COPE Coatomer subunit epsilon, Bos taurus

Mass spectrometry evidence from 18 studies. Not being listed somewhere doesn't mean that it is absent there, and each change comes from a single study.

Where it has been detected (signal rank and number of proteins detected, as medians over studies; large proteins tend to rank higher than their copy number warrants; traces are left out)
* submandibular gland | rank 220 of 3100 (1 study)
* soft palate epithelial cells (Bos taurus with Foot-and-mouth disease virus) | rank 380 of 2400 (1 study)
* corpus luteum | rank 340 of 1700 (1 study)
* anterior pituitary | rank 590 of 3800 (1 study)
* 4-6 cell embryo | rank 480 of 1600 (1 study)
* embryo | rank 620 of 1700 (1 study)
* testis | rank 1100 of 4400 (1 study)
* 8-12 cell embryo | rank 710 of 1600 (1 study)
* cumulus cells | rank 880 of 2100 (1 study)
* arcuate nucleus | rank 1200 of 4300 (1 study)
* peripheral blood lymphocytes | rank 830 of 1900 (1 study)
* rumen epithelium | rank 1100 of 3000 (1 study)
* kidney | rank 1600 of 5200 (1 study)
* MDBK cells | rank 1300 of 3100 (1 study)
* MDBK cells (Bos taurus with Caprine alphaherpesvirus 1) | rank 1400 of 3100 (1 study)
* blastocyst | rank 1200 of 2200 (2 studies, 1100 to 1400)
* granulosa cells | rank 1800 of 4100 (1 study)
* endometrial epithelial cells | rank 1200 of 1700 (1 study)

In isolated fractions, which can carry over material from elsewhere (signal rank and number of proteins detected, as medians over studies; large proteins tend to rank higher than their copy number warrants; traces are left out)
* endometrium, decellularized extracellular matrix | rank 140 of 1900 (1 study)
* oviduct, decellularized extracellular matrix | rank 180 of 2500 (1 study)
* ovarian cortex, decellularized extracellular matrix | rank 190 of 1900 (1 study)
* ovarian medulla, decellularized extracellular matrix | rank 220 of 2200 (1 study)

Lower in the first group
* pregnancy month >7 vs month 1-2, in corpus luteum of German Fleckvieh dairy cows: 1.8× (n=8)
* heat inactivation after EV depletion vs no heat inactivation, in small extracellular vesicles isolated by ultracentrifugation from foetal bovine serum: 2.9× (n=3)
* heat inactivation after EV depletion vs heat inactivation before EV depletion, in small extracellular vesicles isolated by ultracentrifugation from foetal bovine serum: 2.5× (n=3)